== G3P7L3 – Glyceraldehyde-3-phosphate dehydrogenase, Gasterosteus aculeatus ==

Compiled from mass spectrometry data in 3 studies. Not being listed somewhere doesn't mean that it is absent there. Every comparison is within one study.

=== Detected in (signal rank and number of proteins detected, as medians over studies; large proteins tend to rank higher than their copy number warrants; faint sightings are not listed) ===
liver	rank 25 of 710 (1 study)
body cavity fluid	rank 47 of 150 (1 study)
gill	rank 310 of 1200 (1 study)